== hemD Uroporphyrinogen-III synthase, Escherichia coli ==

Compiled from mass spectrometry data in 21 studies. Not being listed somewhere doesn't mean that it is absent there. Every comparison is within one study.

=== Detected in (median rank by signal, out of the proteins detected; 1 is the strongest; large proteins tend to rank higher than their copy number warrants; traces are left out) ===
  cultured cells: no. 1300 of 2200 (14 studies, middle half 1200 to 1500)
  cultured cells (Escherichia coli with Escherichia phage hildybeyeler): no. 1600 of 2400 (1 study)
  cultured cells (Escherichia coli with Escherichia virus T7): no. 1800 of 2700 (1 study)
  biofilm: no. 1700 of 2500 (1 study)

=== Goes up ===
  dnaKJ and lon deletion vs wild type [Escherichia coli MG1655 cells grown in LB]: 1.8-fold (n=2)
  5x rnpA49 amplification vs rnpA49 parent, both at 30 C [Escherichia coli K-12 MG1655 cultures]: 1.6-fold (n=2)

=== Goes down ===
  valine added vs no addition, editing-deficient IleRS with clpB deletion [Escherichia coli K-12 cells]: 1.5-fold (n=4)
  norvaline added vs no addition, editing-deficient IleRS [Escherichia coli K-12 cells]: 1.9-fold (n=4)
  periplasmic hGH production (Hbp signal peptide) vs empty vector [Escherichia coli W3110 Δrha cells carrying a rhamnose-inducible expression vector, grown in LB]: 1.7-fold (n=3)